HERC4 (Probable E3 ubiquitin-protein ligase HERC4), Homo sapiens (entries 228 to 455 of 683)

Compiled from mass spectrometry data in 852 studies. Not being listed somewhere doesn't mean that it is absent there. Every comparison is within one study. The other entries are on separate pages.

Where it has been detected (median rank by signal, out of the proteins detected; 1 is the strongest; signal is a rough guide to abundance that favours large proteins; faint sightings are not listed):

skin organoid epidermis; #2300 of 7100 (1 study)
Mono-Mac-6 cells; #2200 of 6000 (1 study)
colon goblet cells; #2300 of 6800 (1 study)
NALM-6 cells; #2500 of 8100 (1 study)
SK-MEL-28 cells; #2900 of 11000 (1 study)
testis; #2100 of 5700 (1 study)
LS180 cells; #2900 of 11000 (1 study)
temporal cortex; #2000 of 4800 (2 studies, 1500 to 2500)
podocytes; #1500 of 2900 (1 study)
JSQ-3 cells; #1600 of 3300 (1 study)
patient-derived tumoroids; #2300 of 6600 (1 study)
pericytes (Homo sapiens with Human immunodeficiency virus 1 with Severe acute respiratory syndrome coronavirus 2); #2300 of 6500 (1 study)
SW1990 cells; #2400 of 7000 (1 study)
left ventricle; #2300 of 6200 (3 studies, 2100 to 3500)
myotubes; #1700 of 3500 (2 studies, 1200 to 2200)
U2OS cells; #2300 of 6500 (14 studies, middle half 2000 to 2700)
Calu-3 cells; #2500 of 7400 (2 studies, 1900 to 3100)
NCI-H838 cells; #1600 of 3100 (1 study)
transplanted colon organoids; #2000 of 4700 (1 study)
pericytes (Homo sapiens with Severe acute respiratory syndrome coronavirus 2); #2300 of 6500 (1 study)
iPSC-derived neural cells; #2700 of 8300 (1 study)
kidney tubulointerstitium; #2400 of 6800 (1 study)
cerebral cortex; #2200 of 5500 (4 studies, 1900 to 2800)
platelets; #1700 of 3500 (4 studies, 1600 to 2400)
A549-ACE2 cells (Homo sapiens with Severe acute respiratory syndrome coronavirus 2); #2200 of 5700 (3 studies, 1700 to 3200)
adipose tissue mast cells; #1600 of 3000 (1 study)
colon organoids; #2200 of 5400 (2 studies, 1700 to 2700)
renal proximal tubular epithelial cells; #2600 of 7500 (1 study)
SK-HEP-1 cells; #1800 of 3600 (1 study)
iPSC-derived myoblasts; #2200 of 5700 (1 study)
CD8+ CAR-T cells; #2400 of 6400 (1 study)
SK-OV-3 cells; #2000 of 4400 (4 studies, 1300 to 2400)
3D bone model; #1700 of 3300 (1 study)
myoblasts (Homo sapiens with Zika virus); #1700 of 3300 (1 study)
92-1 cells; #1600 of 2900 (1 study)
HFFF2 cells (Homo sapiens with Human betaherpesvirus 5); #2500 of 6800 (1 study)
DLD-1 cells; #2200 of 5600 (6 studies, 1800 to 4300)
OCI-AML3 cells; #2300 of 6000 (1 study)
A431/CCKBR cells; #1800 of 3500 (1 study)
right atrium; #2200 of 5200 (2 studies, 2100 to 2200)
VCaP cells; #2400 of 6300 (2 studies, 2200 to 2500)
Hs 578T cells; #2200 of 5500 (1 study)
pleura; #2200 of 5500 (1 study)
WPMY-1 cells; #1700 of 3100 (1 study)
A549-ACE2 cells (Homo sapiens with Severe acute respiratory syndrome-related coronavirus); #2300 of 5700 (1 study)
skin mast cells; #1600 of 2900 (1 study)
stem cell-derived cerebral organoids; #2300 of 5600 (1 study)
HFF cells infected with parasites (Toxoplasma gondii with Homo sapiens); #1900 of 4000 (1 study)
MCF-7 cells; #2400 of 6400 (21 studies, middle half 2300 to 3100)
PANC-1 and stellate cell co-culture; #1400 of 2200 (1 study)
HK-2 cells; #2100 of 4600 (2 studies, 1800 to 2300)
germinal vesicle oocytes; #2400 of 6000 (1 study)
COR-L24 cells; #2800 of 8500 (1 study)
CD4+CCR6+ T cells; #2200 of 5000 (1 study)
lung adenocarcinoma cells; #2600 of 7100 (2 studies)
RPTEC/TERT1 cells; #1800 of 3300 (2 studies, 1700 to 1800)
cortical organoids; #2100 of 4900 (3 studies, 2000 to 3000)
EA.hy926 cells; #2700 of 7900 (2 studies, 2600 to 2900)
heart left ventricle; #2500 of 6800 (2 studies, 1900 to 3200)
microglia; #2600 of 7200 (1 study)
AC16 cells; #2500 of 6500 (2 studies, 1900 to 3000)
urothelial tumor cells; #1900 of 3700 (1 study)
THP-1 macrophages; #2300 of 5500 (7 studies, 860 to 3400)
articular chondrocytes; #2600 of 7200 (1 study)
skin tumor; #2500 of 6500 (1 study)
HT-1080 cells; #2200 of 5000 (5 studies, 1800 to 3000)
UPMD2 cells; #1800 of 3200 (1 study)
exocrine pancreas parenchyma; #2400 of 5900 (1 study)
JJN-3 cells; #2900 of 8400 (1 study)
HMEC-1 cells; #1800 of 3300 (1 study)
Caki-1 cells; #1800 of 3400 (1 study)
neutrophils; #1800 of 3200 (3 studies, 1600 to 2000)
glioblastoma stem cells; #1900 of 3400 (1 study)
HGEK-16 gingival keratinocytes (Homo sapiens with Aggregatibacter aphrophilus); #1800 of 3300 (1 study)
granulosa cells; #2300 of 5200 (2 studies, 2200 to 2400)
JeKo-1 cells; #2400 of 5500 (1 study)
NCI-H1650 cells; #1800 of 3300 (1 study)
DKFZ-BT40 cells; #2400 of 5600 (1 study)
H4 cells; #2300 of 5100 (1 study)
MV4-11 cells; #2600 of 6700 (5 studies, 2200 to 3600)
THP-1 cells; #2500 of 5900 (12 studies, middle half 1800 to 2700)
NCI-H660 cells; #3100 of 9500 (1 study)
T47D cells; #2400 of 5600 (5 studies, 840 to 2600)
H441 cells; #2800 of 7700 (2 studies, 2400 to 3300)
HGEK-16 gingival keratinocytes; #1800 of 3100 (1 study)
RCC4 cells; #2600 of 6300 (1 study)
keratinocytes; #2000 of 4000 (5 studies, 1800 to 2400)
breast; #2600 of 6600 (2 studies, 2200 to 3000)
urothelial tumoroids; #2000 of 3800 (1 study)
ME-1 cells; #2500 of 5800 (1 study)
MDA-MB-415 cells; #2100 of 4000 (1 study)
HGEK-16 gingival keratinocytes (Homo sapiens with Aggregatibacter actinomycetemcomitans); #1900 of 3300 (1 study)
WM239A cells; #2800 of 7200 (1 study)
umbilical vein endothelial cells; #2500 of 5900 (3 studies, 2400 to 3500)
conventional CD4+ T cells; #1800 of 3000 (1 study)
metastatic pancreatic ductal adenocarcinoma tumor; #2700 of 7000 (1 study)
NCI-H23 cells; #2600 of 6100 (2 studies, 2100 to 3000)
skin-derived mast cells; #2100 of 4100 (1 study)
CA1 region of hippocampus; #2400 of 5300 (1 study)
mature monocyte-derived dendritic cells; #2000 of 3800 (1 study)
pancreatic tumor; #3000 of 8200 (2 studies, 2700 to 3300)
occipital artery; #2100 of 4200 (1 study)
OCI-AML2 cells; #2600 of 6100 (1 study)
trophoblast stem cells; #2400 of 5200 (2 studies, 2100 to 2700)
skeletal muscle; #2200 of 4400 (4 studies, 2200 to 2400)
regulatory T cells; #1900 of 3100 (1 study)
endothelial colony forming cells; #3100 of 8300 (1 study)
KYSE-270 cells; #3000 of 8300 (1 study)
Jurkat cells; #2800 of 7100 (10 studies, middle half 2500 to 3300)
valve interstitial cells; #2900 of 7600 (1 study)
kidney; #2500 of 5400 (2 studies, 2400 to 2600)
cardiac organoids; #2400 of 5200 (2 studies, 1800 to 3100)
retinal pigment epithelium; #2800 of 7100 (1 study)
SET-2 cells; #2600 of 5900 (1 study)
mature monocyte-derived dendritic cells (Homo sapiens with human herpesvirus 2); #2100 of 3800 (1 study)
liver metastasis; #2800 of 7000 (1 study)
MIA PaCa-2 cells; #2600 of 6100 (9 studies, middle half 2100 to 3200)
HGEK-16 gingival keratinocytes (Homo sapiens with Aggregatibacter aphrophilus with Aggregatibacter actinomycetemcomitans); #2000 of 3300 (1 study)
pancreatic cancer cells; #2800 of 7000 (2 studies, 2700 to 3000)
U-937 cells; #2700 of 6400 (3 studies, 2000 to 2900)
THP-1 cells (Homo sapiens with Mycobacterium marinum); #1900 of 3100 (1 study)
midbrain organoids; #2700 of 6300 (1 study)
A549-ACE2 cells; #2600 of 5700 (3 studies, 2000 to 3500)
epidermis of skin equivalent; #2100 of 3700 (1 study)
prostate cancer cells; #3400 of 9600 (1 study)
skeletal muscle fibers; #1700 of 2400 (3 studies, 1300 to 1900)
interventricular septum; #2500 of 5400 (1 study)
induced neurons; #3000 of 7600 (3 studies, 1100 to 3100)
A375 cells; #2700 of 6200 (8 studies, middle half 2600 to 2900)
entorhinal cortex; #2400 of 4800 (1 study)
olfactory neuroepithelial cells; #1900 of 2900 (1 study)
endometrium; #2200 of 4000 (1 study)
OVCAR-3 cells; #3200 of 8700 (2 studies, 1900 to 4500)
ovarian tumor; #2900 of 7300 (3 studies, 2300 to 3200)
monocyte-derived mature dendritic cells; #2100 of 3900 (1 study)
HLE-B3 cells; #2400 of 4600 (1 study)
SW48 cells; #2000 of 3400 (1 study)
K562 cells; #2900 of 6900 (17 studies, middle half 2400 to 3200)
iPSC-derived astrocytes; #2900 of 6800 (4 studies, 1800 to 3500)
Caco-2 cells; #2700 of 6000 (4 studies, 670 to 3000)
cartilage chondrocytes; #1900 of 3100 (1 study)
Kasumi-1 cells; #2500 of 5000 (2 studies, 2400 to 2600)
ERα-CALUX cells; #2400 of 4700 (1 study)
iPSC-derived cardiac cells; #2900 of 6800 (1 study)
monocyte-derived mature dendritic cells (Homo sapiens with Human alphaherpesvirus 2); #2200 of 3900 (1 study)
22Rv1 cells; #2700 of 6000 (4 studies, 1900 to 4500)
glioma stem cells; #3000 of 7000 (3 studies, 2300 to 4600)
KG-1 cells; #2700 of 6000 (1 study)
luminal progenitor cells; #2700 of 5800 (1 study)
CD3+ T cells; #2000 of 3100 (1 study)
SK-MEL-147 cells; #3200 of 8000 (1 study)
colon mucosa; #2400 of 4600 (2 studies, 2200 to 2600)
prostate tumor orthograft (Homo sapiens with Mus musculus); #1900 of 3000 (1 study)
LM3 cells; #2600 of 5300 (1 study)
RKO cells; #2900 of 6500 (6 studies, 2400 to 3500)
aortic valve; #2200 of 3800 (1 study)
LNCaP cells; #2800 of 6300 (5 studies, 2400 to 3900)
perirhinal cortex; #2500 of 4900 (1 study)
PL-21 cells; #2700 of 5700 (1 study)
monocyte-derived mature dendritic cells (Homo sapiens with Human alphaherpesvirus 1); #2200 of 3900 (1 study)
olfactory mucosa; #2100 of 3300 (1 study)
brain; #2500 of 4900 (4 studies, 1500 to 3200)
EOL-1 cells; #2800 of 5900 (1 study)
SD-1 cells; #2700 of 5700 (1 study)
pancreas; #2900 of 6300 (2 studies, 2000 to 3800)
intermediate monocytes; #2300 of 4100 (1 study)
hippocampal graft (Homo sapiens with Mus musculus); #3200 of 7600 (1 study)
prefrontal cortex; #3400 of 8500 (1 study)
stem cell-derived cardiomyocyte aggregates; #2300 of 4000 (1 study)
HL-60 cells; #2700 of 5500 (4 studies, 1700 to 3100)
medulloblastoma; #3200 of 7700 (2 studies, 2900 to 3500)
lung tumor; #2500 of 4700 (3 studies, 2300 to 4600)
head and neck squamous cell carcinoma tumor; #3500 of 9200 (1 study)
kidney cortex; #2900 of 6200 (1 study)
KM12SM cells; #3000 of 6700 (1 study)
HMy2.C1R cells; #3200 of 7700 (1 study)
EBC-1 cells; #3100 of 7100 (1 study)
RS4;11 cells; #2800 of 5800 (1 study)
colorectal tumor; #3100 of 7000 (2 studies, 2600 to 3600)
mobilized peripheral blood CD34+ cells; #3400 of 8300 (1 study)
TT cells; #3300 of 8100 (1 study)
brain microvascular endothelial cells; #2600 of 5100 (4 studies, 2400 to 3000)
KBM-7 cells; #3200 of 7500 (1 study)
iPSC-derived neurons; #3200 of 7500 (4 studies, 2300 to 4600)
OCI-AML5 cells; #2900 of 5900 (1 study)
embryonic stem cells; #3200 of 7200 (5 studies, 1600 to 3800)
leukemic stem/progenitor cells; #3300 of 7800 (1 study)
AGS cells; #3000 of 6400 (2 studies, 2900 to 3100)
SH-SY5Y cells; #3400 of 8000 (10 studies, middle half 2700 to 3900)
HEK293 cells; #3200 of 7200 (23 studies, middle half 2600 to 3600)
THP-1 cells (Homo sapiens with Semliki Forest virus); #2600 of 4900 (1 study)
T cells; #2700 of 5100 (3 studies, 2100 to 3200)
premotor cortex; #2300 of 3700 (1 study)
SIG-M5 cells; #2900 of 5800 (1 study)
liver; #2700 of 5300 (10 studies, middle half 2300 to 3600)
PSN1 cells; #3600 of 8900 (1 study)
substantia nigra; #2700 of 5000 (2 studies, 2400 to 3000)
HEK293T cells; #3200 of 7200 (19 studies, middle half 2500 to 3900)
pancreatic duct-like organoids; #2700 of 5200 (2 studies, 2600 to 2800)
iPSC-derived dopaminergic neurons; #3600 of 8800 (1 study)
pancreatic tumor epithelium; #2100 of 3200 (1 study)
iPSC-derived macrophages; #3200 of 7200 (2 studies, 2300 to 4200)
H460 cells; #3100 of 6500 (1 study)
colon; #2500 of 4400 (4 studies, 2400 to 3600)
mature monocyte-derived dendritic cells (Homo sapiens with human herpesvirus 1); #2400 of 3800 (1 study)
iPSC-derived cardioids; #2600 of 4600 (1 study)
HT-29 cells; #3500 of 8300 (4 studies, 2000 to 3800)
Caco-2 cells (Homo sapiens with Severe acute respiratory syndrome coronavirus 2); #2800 of 5200 (3 studies, 1700 to 2900)
coronary artery endothelial cells; #2700 of 4800 (1 study)
medulloblastoma tumor; #3500 of 8300 (1 study)
U1 cells (Homo sapiens with Human immunodeficiency virus 1); #3100 of 6400 (1 study)
induced pluripotent stem cells; #3400 of 7800 (10 studies, middle half 2700 to 4200)
liver spheroids; #3000 of 5900 (1 study)
cerebellum; #2400 of 3800 (1 study)
SW620 cells; #3200 of 6700 (4 studies, 2400 to 4100)
A2780 cells; #3400 of 7300 (3 studies, 1900 to 3400)
KARPAS-45 cells; #2300 of 3400 (1 study)
NB4 cells; #3100 of 6000 (1 study)
hepatocytes; #2600 of 4400 (2 studies, 2500 to 2800)
breast tumor; #2800 of 4900 (3 studies, 2200 to 3000)
iPSC-derived retinal pigment epithelium; #3400 of 7600 (1 study)
U251 cells; #3200 of 6600 (2 studies, 1400 to 5000)
MEG-01 cells; #3400 of 7300 (2 studies, 3100 to 3700)
iPSC-derived midbrain progenitor cells; #3200 of 6700 (1 study)
MM.1S cells; #3300 of 6900 (4 studies, 1800 to 4500)
peripheral blood leukocytes; #2500 of 4100 (1 study)
KG-1a cells; #3100 of 6000 (1 study)
brainstem; #2500 of 4000 (1 study)